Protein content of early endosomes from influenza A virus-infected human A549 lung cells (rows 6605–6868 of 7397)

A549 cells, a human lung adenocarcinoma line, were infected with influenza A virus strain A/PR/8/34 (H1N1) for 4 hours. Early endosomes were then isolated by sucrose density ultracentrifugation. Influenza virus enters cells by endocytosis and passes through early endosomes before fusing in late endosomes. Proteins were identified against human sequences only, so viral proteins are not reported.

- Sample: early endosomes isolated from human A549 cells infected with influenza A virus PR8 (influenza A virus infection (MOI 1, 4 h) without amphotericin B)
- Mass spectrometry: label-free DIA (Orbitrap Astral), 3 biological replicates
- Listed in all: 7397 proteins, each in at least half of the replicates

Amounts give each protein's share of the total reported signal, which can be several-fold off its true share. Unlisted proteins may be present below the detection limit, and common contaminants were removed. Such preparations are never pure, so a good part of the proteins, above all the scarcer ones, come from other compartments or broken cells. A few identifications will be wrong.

Gene,Name,Abundance (ppm),Found in
RUBCN,Run domain Beclin-1-interacting and cysteine-rich domain-containing protein,4.2,3/3
DDI2,Protein DDI1 homolog 2,4.2,3/3
HDHD5,Haloacid dehalogenase-like hydrolase domain-containing 5,4.2,3/3
CBLL1,E3 ubiquitin-protein ligase Hakai,4.2,3/3
GPX1,Glutathione peroxidase 1,4.2,3/3
FBXL17,F-box/LRR-repeat protein 17,4.2,3/3
SAMD4B,Protein Smaug homolog 2,4.2,3/3
ETHE1,"Persulfide dioxygenase ETHE1, mitochondrial",4.2,3/3
ATP10A,Phospholipid-transporting ATPase VA,4.2,3/3
ODF2,Outer dense fiber protein 2,4.2,3/3
SINHCAF,SIN3-HDAC complex-associated factor,4.2,3/3
GPCPD1,Glycerophosphocholine phosphodiesterase GPCPD1,4.2,3/3
DDX52,Probable ATP-dependent RNA helicase DDX52,4.2,3/3
MRTFB,Myocardin-related transcription factor B,4.2,3/3
DHX34,Probable ATP-dependent RNA helicase DHX34,4.2,3/3
ASRGL1,Isoaspartyl peptidase/L-asparaginase,4.2,3/3
NR0B1,Nuclear receptor subfamily 0 group B member 1,4.2,3/3
POGZ,Pogo transposable element with ZNF domain,4.2,3/3
MORF4L1,Mortality factor 4-like protein 1,4.2,3/3
TRIM65,E3 ubiquitin-protein ligase TRIM65,4.2,2/3
TNNC2,"Troponin C, skeletal muscle",4.2,3/3
OPN3,Opsin-3,4.2,2/3
PANK3,Pantothenate kinase 3,4.2,3/3
SIRT3,"NAD-dependent protein deacetylase sirtuin-3, mitochondrial",4.2,3/3
FAM83G,Protein FAM83G,4.2,3/3
NCOA2,Nuclear receptor coactivator 2,4.1,3/3
CRLF3,Cytokine receptor-like factor 3,4.1,3/3
ALDH1L2,Mitochondrial 10-formyltetrahydrofolate dehydrogenase,4.1,3/3
ELP5,Elongator complex protein 5,4.1,3/3
RNF26,E3 ubiquitin-protein ligase RNF26,4.1,3/3
EPHB3,Ephrin type-B receptor 3,4.1,3/3
ANO8,Anoctamin-8,4.1,3/3
CCDC9B,Coiled-coil domain-containing protein 9B,4.1,3/3
MPHOSPH6,M-phase phosphoprotein 6,4.1,3/3
TUBD1,Tubulin delta chain,4.1,2/3
URGCP,Up-regulator of cell proliferation,4.1,3/3
ICOSLG,ICOS ligand,4.1,3/3
DCPS,m7GpppX diphosphatase,4.1,3/3
IL4I1,L-amino-acid oxidase,4.1,3/3
SMC5,Structural maintenance of chromosomes protein 5,4.1,3/3
TMEM11,"Transmembrane protein 11, mitochondrial",4.1,3/3
PRRG4,Transmembrane gamma-carboxyglutamic acid protein 4,4.1,3/3
HOOK1,Protein Hook homolog 1,4.1,3/3
SERPINB13,Serpin B13,4.1,3/3
NUP58,Nucleoporin p58/p45,4.1,3/3
POLR2I,DNA-directed RNA polymerase II subunit RPB9,4.1,3/3
A0A5C2G6K0,IGL c1799_light_IGKV3-15_IGKJ2,4.1,3/3
ALG6,"Dolichyl pyrophosphate Man9GlcNAc2 alpha-1,3-glucosyltransferase",4.1,3/3
PGAM2,Phosphoglycerate mutase 2,4.1,2/3
ZFP36L1,mRNA decay activator protein ZFP36L1,4.1,3/3
NSD2,Histone-lysine N-methyltransferase NSD2,4.1,3/3
FASTKD5,"FAST kinase domain-containing protein 5, mitochondrial",4.1,3/3
CRMP1,Dihydropyrimidinase-related protein 1,4.1,3/3
SMG5,Nonsense-mediated mRNA decay factor SMG5,4.1,3/3
GLMN,Glomulin,4.1,3/3
CNOT11,CCR4-NOT transcription complex subunit 11,4.1,3/3
MRAP2,Melanocortin-2 receptor accessory protein 2,4.1,3/3
SOWAHD,Ankyrin repeat domain-containing protein SOWAHD,4.1,3/3
MRPS21,Small ribosomal subunit protein bS21m,4.1,3/3
NDUFC2,NADH dehydrogenase [ubiquinone] 1 subunit C2,4.1,3/3
MDC1,Mediator of DNA damage checkpoint protein 1,4.1,3/3
UPF3B,Regulator of nonsense transcripts 3B,4,3/3
CLK3,Dual specificity protein kinase CLK3,4,3/3
FANCD2,Fanconi anemia group D2 protein,4,3/3
RANBP6,Ran-binding protein 6,4,3/3
MTA1,Metastasis-associated protein MTA1,4,3/3
POLR3K,DNA-directed RNA polymerase III subunit RPC10,4,3/3
PPP2R2D,Serine/threonine-protein phosphatase 2A 55 kDa regulatory subunit B delta isoform,4,3/3
UGT1A7,UDP-glucuronosyltransferase 1A7,4,3/3
PPIL2,RING-type E3 ubiquitin-protein ligase PPIL2,4,3/3
FAM32A,Protein FAM32A,4,3/3
CEP72,Centrosomal protein of 72 kDa,4,3/3
GPR176,G-protein coupled receptor 176,4,3/3
MAP7D3,MAP7 domain-containing protein 3,4,3/3
SYT17,Synaptotagmin-17,4,3/3
SEMG1,Semenogelin-1,4,3/3
GINS1,DNA replication complex GINS protein PSF1,4,3/3
ANKRD13D,Ankyrin repeat domain-containing protein 13D,4,3/3
TTPAL,Alpha-tocopherol transfer protein-like,4,3/3
SEC14L4,SEC14-like protein 4,4,2/3
SMARCD1,SWI/SNF-related matrix-associated actin-dependent regulator of chromatin subfamily D member 1,3.9,3/3
PLEKHJ1,Pleckstrin homology domain-containing family J member 1,3.9,3/3
TAF4,Transcription initiation factor TFIID subunit 4,3.9,3/3
TSPYL5,Testis-specific Y-encoded-like protein 5,3.9,3/3
GCNT2,"N-acetyllactosaminide beta-1,6-N-acetylglucosaminyl-transferase",3.9,3/3
DKFZp686H16220,Uncharacterized protein DKFZp686H16220,3.9,3/3
ZWILCH,Protein zwilch homolog,3.9,3/3
MRPL28,Large ribosomal subunit protein bL28m,3.9,3/3
RNF19B,E3 ubiquitin-protein ligase RNF19B,3.9,3/3
NME4,"Nucleoside diphosphate kinase, mitochondrial",3.9,3/3
ACADL,"Long-chain specific acyl-CoA dehydrogenase, mitochondrial",3.9,2/3
TENT4B,Terminal nucleotidyltransferase 4B,3.9,3/3
LARP6,La-related protein 6,3.9,3/3
LARS2,"Leucine--tRNA ligase, mitochondrial",3.9,3/3
MEF2D,Myocyte-specific enhancer factor 2D,3.9,3/3
R3HCC1L,Coiled-coil domain-containing protein R3HCC1L,3.9,2/3
ECSIT,"Evolutionarily conserved signaling intermediate in Toll pathway, mitochondrial",3.9,3/3
MRPL21,Large ribosomal subunit protein bL21m,3.9,3/3
PPP2R1B,Serine/threonine-protein phosphatase 2A 65 kDa regulatory subunit A beta isoform,3.9,3/3
UBXN8,UBX domain-containing protein 8,3.9,3/3
UNG,Uracil-DNA glycosylase,3.9,3/3
RANBP9,Ran-binding protein 9,3.9,3/3
CASP6,Caspase-6,3.9,3/3
COL13A1,Collagen alpha-1(XIII) chain,3.9,3/3
PTP4A3,Protein tyrosine phosphatase type IVA 3,3.9,3/3
HS6ST2,Heparan-sulfate 6-O-sulfotransferase 2,3.9,3/3
B3GALT5,"Beta-1,3-galactosyltransferase 5",3.9,3/3
MAP4K2,Mitogen-activated protein kinase kinase kinase kinase 2,3.9,3/3
PTOV1,Prostate tumor-overexpressed gene 1 protein,3.9,3/3
MOB2,MOB kinase activator 2,3.9,3/3
PHF14,PHD finger protein 14,3.9,3/3
TTC9,Tetratricopeptide repeat protein 9A,3.9,3/3
HLA-DMB,"HLA class II histocompatibility antigen, DM beta chain",3.8,3/3
TUB,Tubby protein homolog,3.8,3/3
ZC3HAV1L,Zinc finger CCCH-type antiviral protein 1-like,3.8,3/3
KLHDC2,Kelch domain-containing protein 2,3.8,3/3
MEA1,Male-enhanced antigen 1,3.8,3/3
ZNF609,Zinc finger protein 609,3.8,3/3
CCDC102A,Coiled-coil domain-containing protein 102A,3.8,3/3
YARS2,"Tyrosine--tRNA ligase, mitochondrial",3.8,3/3
HUS1,Checkpoint protein HUS1,3.8,3/3
GTF2E1,General transcription factor IIE subunit 1,3.8,3/3
MAEA,E3 ubiquitin-protein transferase MAEA,3.8,3/3
GPATCH2,G patch domain-containing protein 2,3.8,3/3
SLC25A36,Solute carrier family 25 member 36,3.8,3/3
ESPL1,Separin,3.8,3/3
NSRP1,Nuclear speckle splicing regulatory protein 1,3.8,3/3
HDAC4,Histone deacetylase 4,3.8,3/3
CDH17,Cadherin-17,3.8,3/3
TMEM62,Transmembrane protein 62,3.8,3/3
ANKRD33B,Ankyrin repeat domain-containing protein 33B,3.8,3/3
PCSK6,Proprotein convertase subtilisin/kexin type 6,3.8,2/3
NARS2,Asparaginyl-tRNA synthetase,3.8,3/3
ARRDC4,Arrestin domain-containing protein 4,3.8,2/3
NXN,Nucleoredoxin,3.8,3/3
TERF2,Telomeric repeat-binding factor 2,3.8,3/3
SMYD2,N-lysine methyltransferase SMYD2,3.8,3/3
ORAI3,Protein orai-3,3.8,3/3
MMUT,"Methylmalonyl-CoA mutase, mitochondrial",3.7,3/3
ITGA7,Integrin alpha-7,3.7,3/3
BTN3A2,Butyrophilin subfamily 3 member A2,3.7,2/3
KIF20B,Kinesin-like protein KIF20B,3.7,3/3
LAMP3,Lysosome-associated membrane glycoprotein 3,3.7,3/3
PHRF1,PHD and RING finger domain-containing protein 1,3.7,3/3
BFSP1,Filensin,3.7,3/3
PTAR1,Protein prenyltransferase alpha subunit repeat-containing protein 1,3.7,3/3
KIAA0753,Protein moonraker,3.7,3/3
CARD19,Caspase recruitment domain-containing protein 19,3.7,3/3
SDR39U1,Epimerase family protein SDR39U1,3.7,3/3
RPF2,Ribosome production factor 2 homolog,3.7,3/3
CTH,Cystathionine gamma-lyase,3.7,3/3
KLHL12,Kelch-like protein 12,3.7,3/3
PLPPR3,Phospholipid phosphatase-related protein type 3,3.7,3/3
USP36,Ubiquitin carboxyl-terminal hydrolase 36,3.7,3/3
AXIN1,Axin-1,3.7,3/3
ANKS1A,Ankyrin repeat and SAM domain-containing protein 1A,3.7,3/3
OGFRL1,Opioid growth factor receptor-like protein 1,3.7,3/3
ACSM3,"Acyl-coenzyme A synthetase ACSM3, mitochondrial",3.7,3/3
BRD8,Bromodomain-containing protein 8,3.7,3/3
SPIRE1,Protein spire homolog 1,3.7,3/3
XRCC3,DNA repair protein XRCC3,3.7,3/3
CEP164,Centrosomal protein of 164 kDa,3.7,3/3
APTX,Aprataxin,3.7,3/3
RIC8B,Chaperone Ric-8B,3.7,3/3
WNT5A,Protein Wnt-5a,3.7,3/3
PIK3CB,"Phosphatidylinositol 4,5-bisphosphate 3-kinase catalytic subunit beta isoform",3.7,3/3
MCF2L,Guanine nucleotide exchange factor DBS,3.7,3/3
SYF2,Pre-mRNA-splicing factor SYF2,3.7,3/3
CCNDBP1,Cyclin-D1-binding protein 1,3.7,3/3
MAGI2,"Membrane-associated guanylate kinase, WW and PDZ domain-containing protein 2",3.7,2/3
XYLB,Xylulose kinase,3.7,3/3
P78328,HP47 protein,3.7,2/3
NEK7,Serine/threonine-protein kinase Nek7,3.7,3/3
SNIP1,Smad nuclear-interacting protein 1,3.6,3/3
DDX60,Probable ATP-dependent RNA helicase DDX60,3.6,3/3
ST3GAL6,"Type 2 lactosamine alpha-2,3-sialyltransferase",3.6,3/3
SSBP4,Single-stranded DNA-binding protein 4,3.6,3/3
PDE9A,"High affinity cGMP-specific 3',5'-cyclic phosphodiesterase 9A",3.6,2/3
VWA5A,von Willebrand factor A domain-containing protein 5A,3.6,3/3
C2CD3,C2 domain-containing protein 3,3.6,3/3
IFRD1,Interferon-related developmental regulator 1,3.6,3/3
B4E299,Staphylococcal nuclease domain-containing protein,3.6,3/3
ZC3H18,Zinc finger CCCH domain-containing protein 18,3.6,3/3
IVD,"Isovaleryl-CoA dehydrogenase, mitochondrial",3.6,2/3
KLHL13,Kelch-like protein 13,3.6,3/3
CRYAB,Alpha-crystallin B chain,3.6,3/3
ARHGDIB,Rho GDP-dissociation inhibitor 2,3.6,3/3
SETX,Probable helicase senataxin,3.6,3/3
PHLPP2,PH domain leucine-rich repeat-containing protein phosphatase 2,3.6,3/3
ANAPC16,Anaphase-promoting complex subunit 16,3.6,3/3
NCAPG2,Condensin-2 complex subunit G2,3.6,3/3
MNAT1,CDK-activating kinase assembly factor MAT1,3.6,3/3
FANCG,Fanconi anemia group G protein,3.6,3/3
TAB2,TGF-beta-activated kinase 1 and MAP3K7-binding protein 2,3.6,3/3
MAPK8,Mitogen-activated protein kinase 8,3.6,3/3
RTF2,Replication termination factor 2,3.6,3/3
CYB5R4,Cytochrome b5 reductase 4,3.6,3/3
MAST4,Microtubule-associated serine/threonine-protein kinase 4,3.6,3/3
PIK3AP1,Phosphoinositide 3-kinase adapter protein 1,3.6,3/3
ZC3H4,Zinc finger CCCH domain-containing protein 4,3.6,3/3
PRPF38A,Pre-mRNA-splicing factor 38A,3.6,3/3
ISOC2,Isochorismatase domain-containing protein 2,3.6,3/3
MAP3K12,Mitogen-activated protein kinase kinase kinase 12,3.6,3/3
IFITM3,Interferon-induced transmembrane protein 3,3.6,3/3
UBE3B,Ubiquitin-protein ligase E3B,3.6,3/3
POPDC3,Popeye domain-containing protein 3,3.6,3/3
CEP112,Centrosomal protein of 112 kDa,3.6,3/3
BRIX1,Ribosome biogenesis protein BRX1 homolog,3.6,3/3
MED27,Mediator of RNA polymerase II transcription subunit 27,3.6,3/3
CNKSR3,Connector enhancer of kinase suppressor of ras 3,3.6,3/3
ARAP3,"Arf-GAP with Rho-GAP domain, ANK repeat and PH domain-containing protein 3",3.6,3/3
ORC5,Origin recognition complex subunit 5,3.5,3/3
PHAX,Phosphorylated adapter RNA export protein,3.5,3/3
MADD,MAP kinase-activating death domain protein,3.5,3/3
FAM25A/FAM25C/FAM25G,Protein FAM25A,3.5,3/3
TEC,Tyrosine-protein kinase Tec,3.5,3/3
GPR161,G-protein coupled receptor 161,3.5,3/3
KPTN,KICSTOR complex protein kaptin,3.5,3/3
FBXO30,F-box only protein 30,3.5,3/3
CHST10,Carbohydrate sulfotransferase 10,3.5,3/3
EPHA3,Ephrin type-A receptor 3,3.5,3/3
PLEKHA8P1/PLEKHA8,Putative protein PLEKHA9,3.5,3/3
STX11,Syntaxin-11,3.5,3/3
MARF1,Meiosis regulator and mRNA stability factor 1,3.5,3/3
CENPH,Centromere protein H,3.5,3/3
LDAF1,Lipid droplet assembly factor 1,3.5,3/3
HEATR3,HEAT repeat-containing protein 3,3.5,2/3
DHX35,Probable ATP-dependent RNA helicase DHX35,3.5,3/3
BUB1,Mitotic checkpoint serine/threonine-protein kinase BUB1,3.5,3/3
SP100,Nuclear autoantigen Sp-100,3.5,3/3
ARID1B,AT-rich interactive domain-containing protein 1B,3.5,3/3
SASH1,SAM and SH3 domain-containing protein 1,3.5,3/3
WRAP73,WD repeat-containing protein WRAP73,3.5,2/3
STRIP2,Striatin-interacting protein 2,3.5,3/3
SPATA2L,Spermatogenesis-associated protein 2-like protein,3.5,3/3
TMEM39B,Transmembrane protein 39B,3.5,3/3
KLHL36,Kelch-like protein 36,3.5,3/3
RARS2,"Probable arginine--tRNA ligase, mitochondrial",3.5,3/3
UBR3,E3 ubiquitin-protein ligase UBR3,3.5,3/3
GNPNAT1,Glucosamine 6-phosphate N-acetyltransferase,3.5,3/3
ATXN1L,Ataxin-1-like,3.5,3/3
CDR2,Cerebellar degeneration-related protein 2,3.5,3/3
INTS4,Integrator complex subunit 4,3.5,3/3
PPP2R3A,Serine/threonine-protein phosphatase 2A regulatory subunit B'' subunit alpha,3.5,3/3
BUD31,Protein BUD31 homolog,3.4,3/3
PCDHGC3,Protocadherin gamma-C3,3.4,3/3
PLCG2,"1-phosphatidylinositol 4,5-bisphosphate phosphodiesterase gamma-2",3.4,2/3
TRIM44,Tripartite motif-containing protein 44,3.4,2/3
GALK2,N-acetylgalactosamine kinase,3.4,3/3
FBXO42,F-box only protein 42,3.4,3/3
TIA1,Cytotoxic granule associated RNA binding protein TIA1,3.4,2/3
POMT2,Protein O-mannosyl-transferase 2,3.4,3/3
ADAM22,Disintegrin and metalloproteinase domain-containing protein 22,3.4,3/3
RHBDD3,Rhomboid domain-containing protein 3,3.4,3/3
NKD2,Protein naked cuticle homolog 2,3.4,3/3
FCHSD2,F-BAR and double SH3 domains protein 2,3.4,3/3
ZNF687,Zinc finger protein 687,3.4,3/3
RNF181,E3 ubiquitin-protein ligase RNF181,3.4,3/3
PYCR1,"Pyrroline-5-carboxylate reductase 1, mitochondrial",3.4,3/3
WDR70,WD repeat-containing protein 70,3.4,3/3
PHKA2,"Phosphorylase b kinase regulatory subunit alpha, liver isoform",3.4,3/3
WRAP53,Telomerase Cajal body protein 1,3.4,3/3
GSE1,Genetic suppressor element 1,3.4,3/3
CAMKK2,Calcium/calmodulin-dependent protein kinase kinase 2,3.4,2/3